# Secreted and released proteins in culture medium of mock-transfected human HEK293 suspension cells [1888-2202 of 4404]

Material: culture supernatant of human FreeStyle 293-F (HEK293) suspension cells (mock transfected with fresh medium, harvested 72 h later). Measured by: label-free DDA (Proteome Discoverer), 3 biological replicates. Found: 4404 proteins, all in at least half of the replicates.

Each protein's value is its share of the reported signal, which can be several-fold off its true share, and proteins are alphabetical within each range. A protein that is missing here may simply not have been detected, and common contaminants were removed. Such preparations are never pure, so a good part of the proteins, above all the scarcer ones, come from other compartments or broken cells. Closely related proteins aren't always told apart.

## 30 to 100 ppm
- AAMP, Angio-associated migratory cell protein
- ABHD14A, Protein ABHD14A
- ABI1, Abl interactor 1  usual location: cytoplasm and nucleus
- ABRAXAS2, BRISC complex subunit Abraxas 2  usual location: cytoplasm and nucleus
- ADGRL1, Adhesion G protein-coupled receptor L1  usual location: cell membrane and cell projection
- ANKS1A, Ankyrin repeat and SAM domain-containing protein 1A
- ANXA4, Annexin A4  usual location: zymogen granule membrane
- AP3M1, AP-3 complex subunit mu-1  usual location: Golgi and cytoplasmic vesicle membrane
- ARFIP1, Arfaptin-1  usual location: Golgi
- ATXN2, Ataxin-2
- BCAP31, B-cell receptor-associated protein 31  usual location: endoplasmic reticulum
- BPGM, Bisphosphoglycerate mutase
- CADM4, Cell adhesion molecule 4  usual location: membrane
- CBL, E3 ubiquitin-protein ligase CBL
- CCDC12, Coiled-coil domain-containing protein 12
- CCDC43, Coiled-coil domain-containing protein 43
- CCDC86, Coiled-coil domain-containing protein 86  usual location: nucleus and chromosome
- CCDC93, Coiled-coil domain-containing protein 93
- CDC73, Parafibromin  usual location: nucleus
- CDH1, Cadherin-1
- CHAC2, Glutathione-specific gamma-glutamylcyclotransferase 2  usual location: cytoplasm and cytosol
- CHAF1B, Chromatin assembly factor 1 subunit B  usual location: nucleus and cytoplasm
- CHTOP, Chromatin target of PRMT1 protein  usual location: nucleus and nucleolus
- CPSF1, Cleavage and polyadenylation specificity factor subunit 1  usual location: nucleus and nucleoplasm
- CTH, Cystathionine gamma-lyase  usual location: cytoplasm
- CWC15, Spliceosome-associated protein CWC15 homolog  usual location: nucleus
- DCTPP1, dCTP pyrophosphatase 1  usual location: mitochondrion and nucleus
- DERA, Deoxyribose-phosphate aldolase  usual location: cytoplasm and cytoplasmic granule
- DNPEP, Aspartyl aminopeptidase
- DRAP1, Dr1-associated corepressor
- EEF1E1, Eukaryotic translation elongation factor 1 epsilon-1  usual location: cytoplasm and cytosol
- EIF1, Eukaryotic translation initiation factor 1  usual location: cytoplasm
- EMG1, Ribosomal RNA small subunit methyltransferase NEP1  usual location: nucleus and nucleolus
- ERP44, Endoplasmic reticulum resident protein 44  usual location: endoplasmic reticulum
- EXOC4, Exocyst complex component 4  usual location: midbody and midbody ring
- FLII, Protein flightless-1 homolog  usual location: nucleus and cytoplasm
- FLOT2, Flotillin-2  usual location: cell membrane and membrane
- GCLM, Glutamate--cysteine ligase regulatory subunit
- GEMIN6, Gem-associated protein 6  usual location: nucleus and nucleoplasm
- GLMN, Glomulin
- GOLGA2, Golgin subfamily A member 2  usual location: Golgi and endoplasmic reticulum
- GPD1L, Glycerol-3-phosphate dehydrogenase 1-like protein  usual location: cytoplasm
- GRPEL1, GrpE protein homolog 1, mitochondrial  usual location: mitochondrion
- GRWD1, Glutamate-rich WD repeat-containing protein 1  usual location: nucleus and nucleolus
- GSK3A, Glycogen synthase kinase-3 alpha
- GSTK1, Glutathione S-transferase kappa 1  usual location: peroxisome
- HACD3, Very-long-chain (3R)-3-hydroxyacyl-CoA dehydratase 3  usual location: endoplasmic reticulum
- ICAM5, Intercellular adhesion molecule 5  usual location: membrane
- IDH3A, Isocitrate dehydrogenase [NAD] subunit alpha, mitochondrial  usual location: mitochondrion
- IGBP1, Immunoglobulin-binding protein 1  usual location: cytoplasm
- IGF2BP2, Insulin-like growth factor 2 mRNA-binding protein 2  usual location: nucleus and cytoplasm
- ITPA, Inosine triphosphate pyrophosphatase  usual location: cytoplasm
- KIF1A, Kinesin-like protein KIF1A
- LANCL2, LanC-like protein 2  usual location: nucleus and cytoplasm
- LIN28B, Protein lin-28 homolog B
- LIN7C, Protein lin-7 homolog C  usual location: cell membrane and basolateral cell membrane
- LPL, Lipoprotein lipase  usual location: cell membrane and secreted
- LSM14A, Protein LSM14 homolog A  usual location: cytoplasm and p-body
- LYAR, Cell growth-regulating nucleolar protein  usual location: nucleus and nucleolus
- MANF, Mesencephalic astrocyte-derived neurotrophic factor  usual location: secreted and endoplasmic reticulum
- MAPK14, Mitogen-activated protein kinase 14  usual location: cytoplasm and nucleus
- MATN2, Matrilin-2  usual location: secreted
- MCUR1, Mitochondrial calcium uniporter regulator 1  usual location: mitochondrion
- MICB, MHC class I polypeptide-related sequence B  usual location: cell membrane
- MOGS, Mannosyl-oligosaccharide glucosidase  usual location: endoplasmic reticulum
- MRPL19, Large ribosomal subunit protein bL19m  usual location: mitochondrion
- NCAPG, Condensin complex subunit 3  usual location: nucleus and cytoplasm
- NEK9, Serine/threonine-protein kinase Nek9  usual location: cytoplasm and nucleus
- NPC2, Epididymal secretory protein E1
- NRCAM, Neuronal cell adhesion molecule
- NUDT3, Diphosphoinositol polyphosphate phosphohydrolase 1  usual location: cytoplasm and nucleus
- OTULIN, Ubiquitin thioesterase otulin  usual location: cytoplasm
- PAPOLA, Poly(A) polymerase alpha  usual location: cytoplasm and nucleus
- PAWR, PRKC apoptosis WT1 regulator protein  usual location: cytoplasm and nucleus
- PCDH10, Protocadherin-10  usual location: cell membrane
- PDE12, 2',5'-phosphodiesterase 12  usual location: mitochondrion
- POGLUT3, Protein O-glucosyltransferase 3  usual location: endoplasmic reticulum
- POLE3, DNA polymerase epsilon subunit 3  usual location: nucleus
- PPP1R8, Nuclear inhibitor of protein phosphatase 1  usual location: nucleus and cytoplasm
- PRKAG1, 5'-AMP-activated protein kinase subunit gamma-1
- PRKCD, Protein kinase C delta type  usual location: cytoplasm and perinuclear region
- PRRC1, Protein PRRC1  usual location: Golgi and cytoplasm
- PSMG1, Proteasome assembly chaperone 1  usual location: cytoplasm and endoplasmic reticulum
- RAD21, Double-strand-break repair protein rad21 homolog  usual location: nucleus and chromosome
- RBM14, RNA-binding protein 14  usual location: nucleus and nucleolus
- RBP1, Retinol-binding protein 1  usual location: cytoplasm and lipid droplet
- RELA, Transcription factor p65
- RETREG3, Reticulophagy regulator 3  usual location: endoplasmic reticulum
- RFC3, Replication factor C subunit 3  usual location: nucleus
- RNASE4, Ribonuclease 4  usual location: secreted
- RNPS1, RNA-binding protein with serine-rich domain 1
- RPIA, Ribose-5-phosphate isomerase
- RPL37A, Large ribosomal subunit protein eL43  usual location: cytoplasm
- RRP9, U3 small nucleolar RNA-interacting protein 2  usual location: nucleus and nucleolus
- RTF1, RNA polymerase-associated protein RTF1 homolog  usual location: nucleus and nucleoplasm
- S100A11, Protein S100-A11  usual location: cytoplasm and nucleus
- SCRN3, Secernin-3
- SEC22B, Vesicle-trafficking protein SEC22b  usual location: endoplasmic reticulum and Golgi
- SEC61A1, Protein transport protein Sec61 subunit alpha isoform 1
- SETD7, Histone-lysine N-methyltransferase SETD7  usual location: nucleus and chromosome
- SFXN1, Sideroflexin-1  usual location: mitochondrion
- SGCE, Epsilon-sarcoglycan
- SLC25A1, Tricarboxylate transport protein, mitochondrial  usual location: mitochondrion
- SLC25A3, Solute carrier family 25 member 3  usual location: mitochondrion
- SMU1, WD40 repeat-containing protein SMU1  usual location: cytoplasm and nucleus
- SNRNP40, U5 small nuclear ribonucleoprotein 40 kDa protein  usual location: nucleus
- SNU13, Ribonucloprotein
- SNX9, Sorting nexin-9  usual location: cytoplasmic vesicle membrane and cell membrane
- SOD2, Superoxide dismutase [Mn], mitochondrial  usual location: mitochondrion
- SPART, Spartin  usual location: cytoplasm and midbody
- SRRM1, Serine/arginine repetitive matrix protein 1  usual location: nucleus
- TBC1D13, TBC1 domain family member 13  usual location: membrane and cytoplasm
- TBC1D15, TBC1 domain family member 15  usual location: cytoplasm
- TBC1D4, TBC1 domain family member 4  usual location: cytoplasm
- TCEAL4, Transcription elongation factor A protein-like 4  usual location: nucleus
- TFAM, Transcription factor A, mitochondrial  usual location: mitochondrion
- TIMM23, Mitochondrial import inner membrane translocase subunit Tim23  usual location: mitochondrion
- TLE3, Transducin-like enhancer protein 3
- TMED4, Transmembrane emp24 domain-containing protein 4  usual location: endoplasmic reticulum
- TOMM70, Mitochondrial import receptor subunit TOM70  usual location: mitochondrion
- TOP2A, DNA topoisomerase 2-alpha  usual location: cytoplasm and nucleus
- TRA2B, Transformer-2 protein homolog beta  usual location: nucleus
- TTC4, Tetratricopeptide repeat protein 4  usual location: nucleus and nucleoplasm
- TTC5, Tetratricopeptide repeat protein 5  usual location: nucleus and cytoplasm
- TUBG1, Tubulin gamma-1 chain  usual location: cytoplasm and cytoskeleton
- TXNL4A, Thioredoxin-like protein 4A  usual location: nucleus
- UBXN7, UBX domain-containing protein 7  usual location: nucleus
- UFL1, E3 UFM1-protein ligase 1  usual location: endoplasmic reticulum and cytoplasm
- VDAC3, Non-selective voltage-gated ion channel VDAC3  usual location: mitochondrion and membrane
- VPS28, Vacuolar protein sorting-associated protein 28 homolog  usual location: cell membrane and late endosome membrane
- VPS45, Vacuolar protein sorting-associated protein 45  usual location: Golgi and endosome membrane
- VPS4A, Vacuolar protein sorting-associated protein 4A  usual location: late endosome membrane and midbody
- WDR82, WD repeat-containing protein 82  usual location: nucleus and chromosome
- ZC3H15, Zinc finger CCCH domain-containing protein 15  usual location: cytoplasm and nucleus
- ZNF207, BUB3-interacting and GLEBS motif-containing protein ZNF207
- ZNG1B, Zinc-regulated GTPase metalloprotein activator 1B  usual location: nucleus

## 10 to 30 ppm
- ABR, Active breakpoint cluster region-related protein  usual location: cell projection and dendritic spine
- ACAD9, Complex I assembly factor ACAD9, mitochondrial  usual location: mitochondrion
- ACP3, Prostatic acid phosphatase  usual location: secreted and cell membrane
- ACTR10, Actin-related protein 10  usual location: cytoplasm and cytoskeleton
- ADA, Adenosine deaminase
- AK4, Adenylate kinase 4, mitochondrial  usual location: mitochondrion
- ALDH1A2, Retinal dehydrogenase 2  usual location: cytoplasm
- APMAP, Adipocyte plasma membrane-associated protein  usual location: membrane
- ARFIP2, Arfaptin-2  usual location: Golgi
- ARIH2, E3 ubiquitin-protein ligase ARIH2  usual location: nucleus and cytoplasm
- ASRGL1, Isoaspartyl peptidase/L-asparaginase  usual location: cytoplasm
- ATG3, Ubiquitin-like-conjugating enzyme ATG3  usual location: cytoplasm
- ATP6V1H, V-type proton ATPase subunit H  usual location: cytoplasmic vesicle and clathrin-coated vesicle membrane
- B3GALT6, Beta-1,3-galactosyltransferase 6  usual location: Golgi
- B3GNT5, Lactosylceramide 1,3-N-acetyl-beta-D-glucosaminyltransferase  usual location: Golgi
- BID, BH3-interacting domain death agonist  usual location: cytoplasm and mitochondrion
- BIRC6, Dual E2 ubiquitin-conjugating enzyme/E3 ubiquitin-protein ligase BIRC6  usual location: Golgi and endosome
- BMP2, Bone morphogenetic protein 2  usual location: secreted
- BMP8B, Bone morphogenetic protein 8B  usual location: secreted
- BPNT2, Golgi-resident adenosine 3',5'-bisphosphate 3'-phosphatase  usual location: Golgi
- BYSL, Bystin  usual location: cytoplasm and nucleus
- CA2, Carbonic anhydrase 2  usual location: cytoplasm and cell membrane
- CASP7, Caspase-7  usual location: cytoplasm and cytosol
- CCDC134, Coiled-coil domain-containing protein 134  usual location: endoplasmic reticulum and secreted
- CDC42BPB, Serine/threonine-protein kinase MRCK beta  usual location: cytoplasm and cell membrane
- CDK5, Cyclin-dependent kinase 5  usual location: cytoplasm and nucleus
- CDK6, Cyclin-dependent kinase 6  usual location: cytoplasm and nucleus
- CHERP, Calcium homeostasis endoplasmic reticulum protein  usual location: cytoplasm and perinuclear region
- CHMP1A, Charged multivesicular body protein 1a
- CHSY3, Chondroitin sulfate synthase 3  usual location: Golgi
- CMAS, N-acylneuraminate cytidylyltransferase  usual location: nucleus
- CNOT9, CCR4-NOT transcription complex subunit 9  usual location: nucleus and cytoplasm
- COL3A1, Collagen alpha-1(III) chain  usual location: secreted and extracellular space
- COLGALT1, Procollagen galactosyltransferase 1  usual location: endoplasmic reticulum
- COX5A, Cytochrome c oxidase subunit 5A, mitochondrial  usual location: mitochondrion
- CR2, Complement receptor type 2  usual location: cell membrane
- CSNK2A2, Casein kinase II subunit alpha'  usual location: nucleus and cytoplasm
- CUTC, Copper homeostasis protein cutC homolog  usual location: cytoplasm and nucleus
- DAD1, Dolichyl-diphosphooligosaccharide--protein glycosyltransferase subunit DAD1
- DCTD, Deoxycytidylate deaminase
- DDX54, ATP-dependent RNA helicase DDX54  usual location: nucleus and nucleolus
- DKC1, H/ACA ribonucleoprotein complex subunit DKC1  usual location: nucleus and nucleolus
- DR1, Protein Dr1  usual location: nucleus
- DYNC1LI2, Cytoplasmic dynein 1 light intermediate chain 2  usual location: cytoplasm and cytoskeleton
- DYNLRB1, Dynein light chain roadblock-type 1  usual location: cytoplasm and cytoskeleton
- DYNLT1, Dynein light chain Tctex-type 1  usual location: Golgi and cytoplasm
- EDC3, Enhancer of mRNA-decapping protein 3  usual location: cytoplasm and p-body
- EGFLAM, Pikachurin  usual location: secreted and extracellular space
- EGLN1, Egl nine homolog 1  usual location: cytoplasm and nucleus
- EIF2B2, Translation initiation factor eIF2B subunit beta  usual location: cytoplasm and cytosol
- EIF2B3, Translation initiation factor eIF2B subunit gamma  usual location: cytoplasm and cytosol
- EIF4G3, Eukaryotic translation initiation factor 4 gamma 3
- ENTPD6, Ectonucleoside triphosphate diphosphohydrolase 6  usual location: Golgi and secreted
- EXOSC6, Exosome complex component MTR3  usual location: cytoplasm and nucleus
- FAHD2A, Oxaloacetate tautomerase FAHD2A, mitochondrial  usual location: mitochondrion
- FUBP3, Far upstream element-binding protein 3  usual location: nucleus
- FUNDC2, FUN14 domain-containing protein 2  usual location: mitochondrion and nucleus
- GABARAPL1, Gamma-aminobutyric acid receptor-associated protein-like 1
- GEMIN2, Gem-associated protein 2  usual location: nucleus and gem
- GIGYF2, GRB10-interacting GYF protein 2
- GOLIM4, Golgi integral membrane protein 4  usual location: Golgi and endosome membrane
- GTF2F2, General transcription factor IIF subunit 2  usual location: nucleus
- HK2, Hexokinase-2  usual location: mitochondrion and cytoplasm
- HSD17B10, 3-hydroxyacyl-CoA dehydrogenase type-2  usual location: mitochondrion
- HTRA3, Serine protease HTRA3  usual location: secreted
- IFT27, Intraflagellar transport protein 27 homolog  usual location: cell projection and cilium
- IGDCC3, Immunoglobulin superfamily DCC subclass member 3  usual location: membrane
- IGFBP4, Insulin-like growth factor-binding protein 4  usual location: secreted
- ILKAP, Integrin-linked kinase-associated serine/threonine phosphatase 2C  usual location: cytoplasm
- INF2, Inverted formin-2  usual location: cytoplasm and perinuclear region
- IPO8, Importin-8  usual location: cytoplasm and nucleus
- IRF3, Interferon regulatory factor 3  usual location: cytoplasm and nucleus
- KDM1A, Lysine-specific histone demethylase 1A  usual location: nucleus and chromosome
- KIAA2013, Uncharacterized protein KIAA2013  usual location: membrane
- KRT8, Keratin, type II cytoskeletal 8  usual location: cytoplasm and nucleus
- LACTB2, Endoribonuclease LACTB2  usual location: mitochondrion
- LARP4B, La-related protein 4B  usual location: cytoplasm and cytosol
- LRRFIP1, Leucine-rich repeat flightless-interacting protein 1  usual location: nucleus and cytoplasm
- LSM3, U6 snRNA-associated Sm-like protein LSm3  usual location: nucleus
- LZIC, Protein LZIC
- MAP2K4, Dual specificity mitogen-activated protein kinase kinase 4  usual location: cytoplasm and nucleus
- MARK2, Non-specific serine/threonine protein kinase
- METAP1, Methionine aminopeptidase 1  usual location: cytoplasm
- MGAT4B, Alpha-1,3-mannosyl-glycoprotein 4-beta-N-acetylglucosaminyltransferase B  usual location: Golgi
- MICALL1, MICAL-like protein 1  usual location: recycling endosome membrane and late endosome membrane
- MMP11, Stromelysin-3  usual location: secreted and extracellular space
- MMS19, MMS19 nucleotide excision repair protein homolog  usual location: nucleus and cytoplasm
- MPHOSPH6, M-phase phosphoprotein 6
- MRPL38, Large ribosomal subunit protein mL38  usual location: mitochondrion
- MRPL46, Large ribosomal subunit protein mL46  usual location: mitochondrion
- MYO1D, Unconventional myosin-Id
- NAT10, RNA cytidine acetyltransferase  usual location: nucleus and nucleolus
- NCLN, BOS complex subunit NCLN  usual location: endoplasmic reticulum
- NEMF, Ribosome quality control complex subunit NEMF  usual location: cytoplasm and cytosol
- NISCH, Nischarin  usual location: cell membrane and cytoplasm
- NME3, Nucleoside diphosphate kinase 3  usual location: mitochondrion and cytoplasm
- NOTCH2, Neurogenic locus notch homolog protein 2  usual location: cell membrane and nucleus
- NR2C2AP, Nuclear receptor 2C2-associated protein  usual location: nucleus
- NT5C3B, 7-methylguanosine phosphate-specific 5'-nucleotidase  usual location: cytoplasm
- NTPCR, Cancer-related nucleoside-triphosphatase
- NUDCD3, NudC domain-containing protein 3
- NUP133, Nuclear pore complex protein Nup133  usual location: nucleus and nuclear pore complex
- NUP155, Nuclear pore complex protein Nup155  usual location: nucleus and nuclear pore complex
- OGFOD1, Prolyl 3-hydroxylase OGFOD1  usual location: cytoplasm and nucleus
- OSTF1, Osteoclast-stimulating factor 1  usual location: cytoplasm
- PAK4, Serine/threonine-protein kinase PAK 4  usual location: cytoplasm
- PARVA, Alpha-parvin  usual location: cell junction and focal adhesion
- PCYT2, Ethanolamine-phosphate cytidylyltransferase
- PDGFD, Platelet-derived growth factor D  usual location: secreted
- PDLIM3, PDZ and LIM domain protein 3
- PFDN6, Prefoldin subunit 6
- PHAX, Phosphorylated adapter RNA export protein  usual location: nucleus and nucleoplasm
- PKN1, Serine/threonine-protein kinase N1  usual location: cytoplasm and nucleus
- PLRG1, Pleiotropic regulator 1  usual location: nucleus
- PNPT1, Polyribonucleotide nucleotidyltransferase 1, mitochondrial  usual location: cytoplasm and mitochondrion
- POLR1C, DNA-directed RNA polymerases I and III subunit RPAC1  usual location: nucleus and nucleolus
- POLR1E, DNA-directed RNA polymerase I subunit RPA49  usual location: nucleus and nucleolus
- PPAN-P2RY11, HCG2039996
- PPM1A, Protein phosphatase 1A  usual location: nucleus and cytoplasm
- PPM1L, Protein phosphatase 1L  usual location: membrane
- PPP4R2, Serine/threonine-protein phosphatase 4 regulatory subunit 2  usual location: cytoplasm and cytoskeleton
- PPWD1, Peptidylprolyl isomerase domain and WD repeat-containing protein 1  usual location: nucleus
- PRPS2, Ribose-phosphate pyrophosphokinase 2
- PSMG2, Proteasome assembly chaperone 2  usual location: nucleus
- PSMG4, Proteasome assembly chaperone 4
- PTPRJ, Protein-tyrosine-phosphatase
- PYCR1, Pyrroline-5-carboxylate reductase 1, mitochondrial  usual location: mitochondrion
- RAB18, Ras-related protein Rab-18  usual location: endoplasmic reticulum and Golgi
- RABL6, Rab-like protein 6  usual location: cytoplasm and nucleus
- RBM17, Splicing factor 45  usual location: nucleus
- RFC5, Replication factor C subunit 5  usual location: nucleus
- RIC8A, Chaperone Ric-8A  usual location: cytoplasm and cell cortex
- RIDA, 2-iminobutanoate/2-iminopropanoate deaminase  usual location: cytoplasm and nucleus
- RILPL1, RILP-like protein 1  usual location: cytoplasm and cytosol
- RIOX2, Ribosomal oxygenase 2  usual location: nucleus and nucleolus
- RMDN3, Regulator of microtubule dynamics protein 3  usual location: mitochondrion and cytoplasm
- RNASEH2B, Ribonuclease H2 subunit B  usual location: nucleus
- RPL36, Large ribosomal subunit protein eL36  usual location: cytoplasm and cytosol
- RPS29, Small ribosomal subunit protein uS14  usual location: cytoplasm and cytosol
- RPS6KA1, Ribosomal protein S6 kinase alpha-1  usual location: nucleus and cytoplasm
- RRAGC, Ras-related GTP-binding protein C  usual location: cytoplasm and nucleus
- SART3, Spliceosome associated factor 3, U4/U6 recycling protein  usual location: nucleus and nucleoplasm
- SELENBP1, Methanethiol oxidase  usual location: nucleus and cytoplasm
- SEMA3E, Semaphorin-3E  usual location: secreted
- SEMA3F, Semaphorin-3F  usual location: secreted
- SEMA7A, Semaphorin-7A  usual location: cell membrane
- SEPTIN6, Septin-6  usual location: cytoplasm and cytoskeleton
- SERPINB9, Serpin B9  usual location: cytoplasm
- SETD3, Actin-histidine N-methyltransferase  usual location: cytoplasm and nucleus
- SF3B6, Splicing factor 3B subunit 6  usual location: nucleus
- SH3GLB2, Endophilin-B2
- SKIC2, Superkiller complex protein 2  usual location: nucleus and cytoplasm
- SMNDC1, Survival of motor neuron-related-splicing factor 30  usual location: nucleus and cajal body
- SNAP23, Synaptosomal-associated protein 23  usual location: cell membrane and synapse
- SNAP29, Synaptosomal-associated protein 29  usual location: cytoplasm and Golgi
- SNX3, Sorting nexin-3  usual location: early endosome and cytoplasmic vesicle
- SRSF11, Serine/arginine-rich-splicing factor 11
- STAMBP, STAM-binding protein  usual location: nucleus and membrane
- SUCO, SUN domain-containing ossification factor  usual location: rough endoplasmic reticulum membrane
- SWAP70, Switch-associated protein 70  usual location: cytoplasm and cell membrane
- TAB1, TGF-beta-activated kinase 1 and MAP3K7-binding protein 1  usual location: cytoplasm and cytosol
- TBC1D10B, TBC1 domain family member 10B  usual location: cytoplasm and cell membrane
- TJP1, Tight junction protein ZO-1
- TMEM132A, Transmembrane protein 132A  usual location: Golgi and endoplasmic reticulum
- TMOD3, Tropomodulin-3  usual location: cytoplasm and cytoskeleton
- TMSB10, Thymosin beta-10  usual location: cytoplasm and cytoskeleton
- TMTC3, Protein O-mannosyl-transferase TMTC3  usual location: membrane and endoplasmic reticulum
- TNKS1BP1, 182 kDa tankyrase-1-binding protein  usual location: nucleus and cytoplasm
- TPST1, Protein-tyrosine sulfotransferase 1  usual location: Golgi
- TRMT112, Multifunctional methyltransferase subunit TRM112-like protein  usual location: nucleus and nucleoplasm
- TTC1, Tetratricopeptide repeat protein 1
- TXNDC9, Thioredoxin domain-containing protein 9  usual location: cytoplasm and nucleus
- UBE2Z, Ubiquitin-conjugating enzyme E2 Z  usual location: cytoplasm and nucleus
- UQCRC1, Cytochrome b-c1 complex subunit 1, mitochondrial  usual location: mitochondrion
- USP47, Ubiquitin carboxyl-terminal hydrolase 47  usual location: cytoplasm
- VAC14, Protein VAC14 homolog  usual location: endosome membrane and microsome membrane
- VPS25, Vacuolar protein-sorting-associated protein 25  usual location: cytoplasm and endosome membrane
- YARS2, Tyrosine--tRNA ligase, mitochondrial  usual location: mitochondrion
- YTHDC1, YTH domain-containing protein 1